# Protein abundance in human C3A hepatoma cells grown as a 2D monolayer (1 to 246 of 3449)

C3A is a subclone of the HepG2 human hepatoma line, selected for hepatocyte-like traits such as albumin production and contact-inhibited growth. Here the cells were grown as a conventional flat monolayer, as the reference condition in a study comparing two- and three-dimensional culture of liver cancer cells. Proteins were quantified from whole-cell extracts in a SILAC experiment.

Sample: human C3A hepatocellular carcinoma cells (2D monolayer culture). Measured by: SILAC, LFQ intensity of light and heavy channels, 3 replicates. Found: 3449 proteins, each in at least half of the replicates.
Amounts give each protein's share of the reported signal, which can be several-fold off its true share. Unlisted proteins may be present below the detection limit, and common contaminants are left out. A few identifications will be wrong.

| gene | protein name | amount (%) | found in |
| --- | --- | --- | --- |
| KRT8 | Keratin, type II cytoskeletal 8 | 1.3 | 3/3 |
| H2AC6 | Histone H2A type 1-C | 0.84 | 3/3 |
| HSPD1 | 60 kDa heat shock protein, mitochondrial | 0.79 | 3/3 |
| ACTG1 | Actin, cytoplasmic 2 | 0.77 | 3/3 |
| H2BC14/H2BC15/H2BC9/… | Histone H2B type 1-M | 0.73 | 3/3 |
| KRT18 | Keratin, type I cytoskeletal 18 | 0.7 | 3/3 |
| H4C1 | Histone H4 | 0.52 | 3/3 |
| ENO1 | Alpha-enolase | 0.48 | 3/3 |
| GAPDH | Glyceraldehyde-3-phosphate dehydrogenase | 0.46 | 3/3 |
| H3C15 | Histone H3.2 | 0.46 | 3/3 |
| ACTB | Actin, cytoplasmic 1 | 0.45 | 3/3 |
| HSPE1 | 10 kDa heat shock protein, mitochondrial | 0.4 | 3/3 |
| EEF1A1/EEF1A1P5 | Elongation factor 1-alpha 1 | 0.39 | 3/3 |
| TUBB4B | Tubulin beta-4B chain | 0.38 | 3/3 |
| DHRS2 | Dehydrogenase/reductase SDR family member 2, mitochondrial | 0.38 | 3/3 |
| NPM1 | Nucleophosmin | 0.34 | 3/3 |
| ATP5F1B | ATP synthase F(1) complex subunit beta, mitochondrial | 0.31 | 3/3 |
| TUBA1B | Tubulin alpha-1B chain | 0.31 | 3/3 |
| NCL | Nucleolin | 0.31 | 3/3 |
| DPP4 | Dipeptidyl peptidase 4 | 0.3 | 3/3 |
| TPI1 | Triosephosphate isomerase | 0.3 | 3/3 |
| GLUD1/GLUD2 | Glutamate dehydrogenase 1, mitochondrial | 0.3 | 3/3 |
| KRT19 | Keratin, type I cytoskeletal 19 | 0.29 | 3/3 |
| P4HB | Protein disulfide-isomerase | 0.29 | 3/3 |
| PEBP1 | Phosphatidylethanolamine-binding protein 1 | 0.29 | 3/3 |
| HSP90AB1 | Heat shock protein HSP 90-beta | 0.28 | 3/3 |
| FABP1 | Fatty acid-binding protein, liver | 0.28 | 3/3 |
| COPA | Coatomer subunit alpha | 0.28 | 3/3 |
| HSPA5 | Endoplasmic reticulum chaperone BiP | 0.27 | 3/3 |
| PRDX1 | Peroxiredoxin-1 | 0.27 | 3/3 |
| PDIA3 | Protein disulfide-isomerase A3 | 0.26 | 3/3 |
| HSP90B1 | Endoplasmin | 0.26 | 3/3 |
| SPTBN1 | Spectrin beta chain, non-erythrocytic 1 | 0.25 | 3/3 |
| TUFM | Elongation factor Tu, mitochondrial | 0.25 | 3/3 |
| IDH1 | Isocitrate dehydrogenase [NADP] cytoplasmic | 0.25 | 3/3 |
| HNRNPA1/HNRNPA1L2 | Heterogeneous nuclear ribonucleoprotein A1 | 0.24 | 3/3 |
| ACTN4 | Alpha-actinin-4 | 0.24 | 3/3 |
| HSPA9 | Stress-70 protein, mitochondrial | 0.24 | 3/3 |
| CANX | Calnexin | 0.24 | 3/3 |
| SFN | 14-3-3 protein sigma | 0.23 | 3/3 |
| RAN | GTP-binding nuclear protein Ran | 0.23 | 3/3 |
| HADHA | Trifunctional enzyme subunit alpha, mitochondrial | 0.23 | 3/3 |
| HNRNPA2B1 | Heterogeneous nuclear ribonucleoproteins A2/B1 | 0.23 | 3/3 |
| PDIA6 | Protein disulfide-isomerase A6 | 0.22 | 3/3 |
| PRDX3 | Thioredoxin-dependent peroxide reductase, mitochondrial | 0.22 | 3/3 |
| MDH2 | Malate dehydrogenase, mitochondrial | 0.22 | 3/3 |
| YWHAE | 14-3-3 protein epsilon | 0.22 | 3/3 |
| NQO1 | NAD(P)H dehydrogenase [quinone] 1 | 0.21 | 3/3 |
| HSPA8 | Heat shock cognate 71 kDa protein | 0.21 | 3/3 |
| PPIB | Peptidyl-prolyl cis-trans isomerase B | 0.21 | 3/3 |
| H2AC20/H2AC18 | Histone H2A type 2-C | 0.21 | 3/3 |
| TKT | Transketolase | 0.21 | 3/3 |
| H1-2 | Histone H1.2 | 0.21 | 3/3 |
| CALR | Calreticulin | 0.21 | 3/3 |
| RPS27A | Ubiquitin-ribosomal protein eS31 fusion protein | 0.21 | 3/3 |
| CSE1L | Exportin-2 | 0.21 | 3/3 |
| SULT1A1 | Sulfotransferase 1A1 | 0.2 | 3/3 |
| PPIA | Peptidyl-prolyl cis-trans isomerase A | 0.2 | 3/3 |
| ATP5F1A | ATP synthase F(1) complex subunit alpha, mitochondrial | 0.2 | 3/3 |
| PGAM1 | Phosphoglycerate mutase 1 | 0.2 | 3/3 |
| TKFC | Triokinase/FMN cyclase | 0.2 | 3/3 |
| NME2 | Nucleoside diphosphate kinase B | 0.2 | 3/3 |
| HSD17B4 | Peroxisomal multifunctional enzyme type 2 | 0.19 | 3/3 |
| SLC25A6 | ADP/ATP translocase 3 | 0.19 | 3/3 |
| CLIC1 | Chloride intracellular channel protein 1 | 0.19 | 3/3 |
| ALDH1A1 | Aldehyde dehydrogenase 1A1 | 0.19 | 3/3 |
| ALDH4A1 | Delta-1-pyrroline-5-carboxylate dehydrogenase, mitochondrial | 0.19 | 3/3 |
| PGK1 | Phosphoglycerate kinase 1 | 0.19 | 3/3 |
| H1-0 | Histone H1.0 | 0.18 | 3/3 |
| ALDH1B1 | Aldehyde dehydrogenase X, mitochondrial | 0.18 | 3/3 |
| TUBA1C | Tubulin alpha-1C chain | 0.18 | 3/3 |
| TMT1A | Thiol S-methyltransferase TMT1A | 0.18 | 3/3 |
| HNRNPA3 | Heterogeneous nuclear ribonucleoprotein A3 | 0.18 | 3/3 |
| FDXR | NADPH:adrenodoxin oxidoreductase, mitochondrial | 0.17 | 3/3 |
| CALM3/CALM2/CALM1 | Calmodulin-3 | 0.17 | 3/3 |
| PDIA4 | Protein disulfide-isomerase A4 | 0.17 | 3/3 |
| CFL1 | Cofilin-1 | 0.17 | 3/3 |
| CES2 | Cocaine esterase | 0.17 | 3/3 |
| UGDH | UDP-glucose 6-dehydrogenase | 0.17 | 3/3 |
| ANXA5 | Annexin A5 | 0.17 | 3/3 |
| PHB2 | Prohibitin-2 | 0.16 | 3/3 |
| H3-7 | Histone H3-7 | 0.16 | 3/3 |
| FASN | Fatty acid synthase | 0.16 | 3/3 |
| RPS6 | Small ribosomal subunit protein eS6 | 0.16 | 3/3 |
| MIF | Macrophage migration inhibitory factor | 0.16 | 3/3 |
| PCK2 | Phosphoenolpyruvate carboxykinase [GTP], mitochondrial | 0.16 | 3/3 |
| VDAC1 | Non-selective voltage-gated ion channel VDAC1 | 0.16 | 3/3 |
| HSPA1B/HSPA1A | Heat shock 70 kDa protein 1B | 0.15 | 3/3 |
| SHMT2 | Serine hydroxymethyltransferase, mitochondrial | 0.15 | 3/3 |
| PHGDH | D-3-phosphoglycerate dehydrogenase | 0.15 | 3/3 |
| IGF2BP1 | Insulin-like growth factor 2 mRNA-binding protein 1 | 0.15 | 3/3 |
| RPS15 | Small ribosomal subunit protein uS19 | 0.15 | 3/3 |
| CTSD | Cathepsin D | 0.15 | 3/3 |
| RPLP1 | Large ribosomal subunit protein P1 | 0.15 | 3/3 |
| PGD | 6-phosphogluconate dehydrogenase, decarboxylating | 0.15 | 3/3 |
| AGMAT | Guanidino acid hydrolase, mitochondrial | 0.15 | 3/3 |
| PRDX2 | Peroxiredoxin-2 | 0.15 | 3/3 |
| CCT4 | T-complex protein 1 subunit delta | 0.15 | 3/3 |
| TSNAX | Translin-associated protein X | 0.15 | 3/3 |
| ALDOA | Fructose-bisphosphate aldolase A | 0.15 | 3/3 |
| QPRT | Nicotinate-nucleotide pyrophosphorylase [carboxylating] | 0.15 | 3/3 |
| HSP90AA1 | Heat shock protein HSP 90-alpha | 0.14 | 3/3 |
| GDI2 | Rab GDP dissociation inhibitor beta | 0.14 | 3/3 |
| RPL4 | Large ribosomal subunit protein uL4 | 0.14 | 3/3 |
| EIF4A1 | Eukaryotic initiation factor 4A-I | 0.14 | 3/3 |
| LDHA | L-lactate dehydrogenase A chain | 0.14 | 3/3 |
| AKR1C1 | Aldo-keto reductase family 1 member C1 | 0.14 | 3/3 |
| MDH1 | Malate dehydrogenase, cytoplasmic | 0.14 | 3/3 |
| RPL37A | Large ribosomal subunit protein eL43 | 0.14 | 3/3 |
| CS | Citrate synthase, mitochondrial | 0.14 | 3/3 |
| H2AZ2/H2AZ1 | Histone H2A.V | 0.14 | 3/3 |
| LRRC59 | Leucine-rich repeat-containing protein 59 | 0.14 | 3/3 |
| HNRNPM | Heterogeneous nuclear ribonucleoprotein M | 0.14 | 3/3 |
| HNRNPD | Heterogeneous nuclear ribonucleoprotein D0 | 0.14 | 3/3 |
| RPSA | Small ribosomal subunit protein uS2 | 0.14 | 3/3 |
| S100A6 | Protein S100-A6 | 0.14 | 3/3 |
| RPS3A | Small ribosomal subunit protein eS1 | 0.14 | 3/3 |
| RPLP2 | Large ribosomal subunit protein P2 | 0.14 | 3/3 |
| VIL1 | Villin-1 | 0.14 | 3/3 |
| VCP | Transitional endoplasmic reticulum ATPase | 0.14 | 3/3 |
| RPL15 | Large ribosomal subunit protein eL15 | 0.14 | 3/3 |
| RPS19 | Small ribosomal subunit protein eS19 | 0.13 | 3/3 |
| TXN | Thioredoxin | 0.13 | 3/3 |
| EZR | Ezrin | 0.13 | 3/3 |
| PRKCSH | Glucosidase 2 subunit beta | 0.13 | 3/3 |
| RPL7 | Large ribosomal subunit protein uL30 | 0.13 | 3/3 |
| GANAB | Neutral alpha-glucosidase AB | 0.13 | 3/3 |
| TPM4 | Tropomyosin alpha-4 chain | 0.13 | 3/3 |
| PTMA | Prothymosin alpha | 0.13 | 3/3 |
| EEF2 | Elongation factor 2 | 0.13 | 3/3 |
| RPS2 | Small ribosomal subunit protein uS5 | 0.13 | 3/3 |
| ACSL5 | Long-chain-fatty-acid--CoA ligase 5 | 0.13 | 3/3 |
| YWHAZ | 14-3-3 protein zeta/delta | 0.13 | 3/3 |
| H2BC21/H2BC3/H2BC17/… | Histone H2B type 2-E | 0.13 | 3/3 |
| ANXA4 | Annexin A4 | 0.13 | 3/3 |
| RPL13 | Large ribosomal subunit protein eL13 | 0.13 | 3/3 |
| AHCY | Adenosylhomocysteinase | 0.13 | 3/3 |
| RPS8 | Small ribosomal subunit protein eS8 | 0.13 | 3/3 |
| HNRNPU | Heterogeneous nuclear ribonucleoprotein U | 0.13 | 3/3 |
| LMNA | Prelamin-A/C | 0.13 | 3/3 |
| AHSA1 | Activator of 90 kDa heat shock protein ATPase homolog 1 | 0.12 | 3/3 |
| RPLP0 | Large ribosomal subunit protein uL10 | 0.12 | 3/3 |
| TUBB | Tubulin beta chain | 0.12 | 3/3 |
| ECHS1 | Enoyl-CoA hydratase, mitochondrial | 0.12 | 3/3 |
| PHB1 | Prohibitin 1 | 0.12 | 3/3 |
| YWHAG | 14-3-3 protein gamma | 0.12 | 3/3 |
| ALDH2 | Aldehyde dehydrogenase, mitochondrial | 0.12 | 3/3 |
| BCAP31 | B-cell receptor-associated protein 31 | 0.12 | 3/3 |
| XRCC5 | X-ray repair cross-complementing protein 5 | 0.12 | 3/3 |
| CALU | Calumenin | 0.12 | 3/3 |
| RPL31 | Large ribosomal subunit protein eL31 | 0.12 | 3/3 |
| PKM | Pyruvate kinase PKM | 0.12 | 3/3 |
| GOT1 | Aspartate aminotransferase, cytoplasmic | 0.12 | 3/3 |
| RPL18 | Large ribosomal subunit protein eL18 | 0.12 | 3/3 |
| RPL22 | Large ribosomal subunit protein eL22 | 0.12 | 3/3 |
| RPS20 | Small ribosomal subunit protein uS10 | 0.12 | 3/3 |
| GOT2 | Aspartate aminotransferase, mitochondrial | 0.12 | 3/3 |
| RPL26 | Large ribosomal subunit protein uL24 | 0.12 | 3/3 |
| RPS5 | Small ribosomal subunit protein uS7 | 0.12 | 3/3 |
| GPI | Glucose-6-phosphate isomerase | 0.12 | 3/3 |
| SPTAN1 | Spectrin alpha chain, non-erythrocytic 1 | 0.11 | 3/3 |
| ATP5PO | ATP synthase peripheral stalk subunit OSCP, mitochondrial | 0.11 | 3/3 |
| ERP29 | Endoplasmic reticulum resident protein 29 | 0.11 | 3/3 |
| C1QBP | Complement component 1 Q subcomponent-binding protein, mitochondrial | 0.11 | 3/3 |
| RPS26/RPS26P11 | Small ribosomal subunit protein eS26 | 0.11 | 3/3 |
| ACTN1 | Alpha-actinin-1 | 0.11 | 3/3 |
| RRBP1 | Ribosome-binding protein 1 | 0.11 | 3/3 |
| RPS7 | Small ribosomal subunit protein eS7 | 0.11 | 3/3 |
| RPS14 | Small ribosomal subunit protein uS11 | 0.11 | 3/3 |
| SULT1A4/SULT1A3 | Sulfotransferase 1A4 | 0.11 | 3/3 |
| HNRNPK | Heterogeneous nuclear ribonucleoprotein K | 0.11 | 3/3 |
| TMED10 | Transmembrane emp24 domain-containing protein 10 | 0.11 | 3/3 |
| RPL38 | Large ribosomal subunit protein eL38 | 0.11 | 3/3 |
| CAP1 | Adenylyl cyclase-associated protein 1 | 0.11 | 3/3 |
| RPL23A | Large ribosomal subunit protein uL23 | 0.11 | 3/3 |
| RPL11 | Large ribosomal subunit protein uL5 | 0.11 | 3/3 |
| HNRNPC | Heterogeneous nuclear ribonucleoproteins C1/C2 | 0.11 | 3/3 |
| SERPINA3 | Alpha-1-antichymotrypsin | 0.1 | 3/3 |
| PRDX6 | Peroxiredoxin-6 | 0.1 | 3/3 |
| RPL27A | Large ribosomal subunit protein uL15 | 0.1 | 3/3 |
| VDAC2 | Non-selective voltage-gated ion channel VDAC2 | 0.1 | 3/3 |
| ETFB | Electron transfer flavoprotein subunit beta | 0.1 | 3/3 |
| ATP5PB | ATP synthase peripheral stalk subunit b, mitochondrial | 0.1 | 3/3 |
| MT-CO2 | Cytochrome c oxidase subunit 2 | 0.1 | 3/3 |
| KPNB1 | Importin subunit beta-1 | 0.1 | 3/3 |
| EEF1G | Elongation factor 1-gamma | 0.1 | 3/3 |
| RPL23 | Large ribosomal subunit protein uL14 | 0.1 | 3/3 |
| PSAT1 | Phosphoserine aminotransferase | 0.1 | 3/3 |
| RAB1A | Ras-related protein Rab-1A | 0.1 | 3/3 |
| TUBB3 | Tubulin beta-3 chain | 0.1 | 3/3 |
| DDX39B | Spliceosome RNA helicase DDX39B | 0.1 | 3/3 |
| CCT3 | T-complex protein 1 subunit gamma | 0.1 | 3/3 |
| FBXO2 | F-box only protein 2 | 0.1 | 3/3 |
| CLTC | Clathrin heavy chain 1 | 0.1 | 3/3 |
| RPS18 | Small ribosomal subunit protein uS13 | 0.1 | 3/3 |
| HADHB | Trifunctional enzyme subunit beta, mitochondrial | 0.099 | 3/3 |
| S100P | Protein S100-P | 0.099 | 3/3 |
| SULT2A1 | Sulfotransferase 2A1 | 0.099 | 3/3 |
| POR | NADPH--cytochrome P450 reductase | 0.097 | 3/3 |
| IDH2 | Isocitrate dehydrogenase [NADP], mitochondrial | 0.096 | 3/3 |
| AK3 | GTP:AMP phosphotransferase AK3, mitochondrial | 0.096 | 3/3 |
| H1-4/H1-3 | Histone H1.4 | 0.096 | 3/3 |
| RPL8 | Large ribosomal subunit protein uL2 | 0.096 | 3/3 |
| PREP | Prolyl endopeptidase | 0.096 | 3/3 |
| RPL5 | Large ribosomal subunit protein uL18 | 0.095 | 3/3 |
| HINT1 | Adenosine 5'-monophosphoramidase HINT1 | 0.095 | 3/3 |
| TCP1 | T-complex protein 1 subunit alpha | 0.094 | 3/3 |
| HSPA6 | Heat shock 70 kDa protein 6 | 0.093 | 2/3 |
| PARK7 | Parkinson disease protein 7 | 0.093 | 3/3 |
| SOD2 | Superoxide dismutase [Mn], mitochondrial | 0.093 | 3/3 |
| RPN1 | Dolichyl-diphosphooligosaccharide--protein glycosyltransferase subunit 1 | 0.093 | 3/3 |
| HMGB1/HMGB1P1 | High mobility group protein B1 | 0.093 | 3/3 |
| CKAP4 | Cytoskeleton-associated protein 4 | 0.093 | 3/3 |
| CTSB | Cathepsin B | 0.092 | 3/3 |
| RACK1 | Small ribosomal subunit protein RACK1 | 0.092 | 3/3 |
| CRLF1 | Cytokine receptor-like factor 1 | 0.092 | 3/3 |
| RPL24 | Large ribosomal subunit protein eL24 | 0.092 | 3/3 |
| GSTO1 | Glutathione S-transferase omega-1 | 0.092 | 3/3 |
| PFN1 | Profilin-1 | 0.092 | 3/3 |
| RPS28 | Small ribosomal subunit protein eS28 | 0.091 | 3/3 |
| SERPINB1 | Leukocyte elastase inhibitor | 0.091 | 3/3 |
| SET | Protein SET | 0.091 | 3/3 |
| EPHX1 | Epoxide hydrolase 1 | 0.091 | 3/3 |
| ATIC | Bifunctional purine biosynthesis protein ATIC | 0.091 | 3/3 |
| TBCA | Tubulin-specific chaperone A | 0.09 | 3/3 |
| ETFA | Electron transfer flavoprotein subunit alpha, mitochondrial | 0.09 | 3/3 |
| HNRNPR | Heterogeneous nuclear ribonucleoprotein R | 0.09 | 3/3 |
| UBE2V1 | Ubiquitin-conjugating enzyme E2 variant 1 | 0.09 | 3/3 |
| HMGCL | Hydroxymethylglutaryl-CoA lyase, mitochondrial | 0.089 | 3/3 |
| KIF5B | Kinesin-1 heavy chain | 0.089 | 3/3 |
| EML4 | Echinoderm microtubule-associated protein-like 4 | 0.089 | 3/3 |
| MAT1A | S-adenosylmethionine synthase isoform type-1 | 0.089 | 3/3 |
| RPL3 | Large ribosomal subunit protein uL3 | 0.089 | 3/3 |
| ARHGDIA | Rho GDP-dissociation inhibitor 1 | 0.089 | 3/3 |
| SFPQ | Splicing factor, proline- and glutamine-rich | 0.088 | 3/3 |
| RPL7A | Large ribosomal subunit protein eL8 | 0.088 | 3/3 |
| AK2 | Adenylate kinase 2, mitochondrial | 0.088 | 3/3 |
| DBI | Acyl-CoA-binding protein | 0.088 | 3/3 |
| APRT | Adenine phosphoribosyltransferase | 0.086 | 3/3 |
| NIPSNAP1 | Protein NipSnap homolog 1 | 0.086 | 3/3 |
| PAFAH1B3 | Platelet-activating factor acetylhydrolase IB subunit alpha1 | 0.085 | 3/3 |
| PCYOX1 | Prenylcysteine oxidase 1 | 0.085 | 3/3 |
| AKR1A1 | Aldo-keto reductase family 1 member A1 | 0.085 | 3/3 |
| EEF1B2 | Elongation factor 1-beta | 0.085 | 3/3 |
| ANXA6 | Annexin A6 | 0.085 | 3/3 |
| SRP72 | Signal recognition particle subunit SRP72 | 0.085 | 3/3 |

Keratins 8 and 18, histones, actins and glycolytic enzymes lead the list, as expected for an epithelial cell line. Liver-type proteins such as FABP1, DPP4 and GLUD1 are also among the more abundant proteins.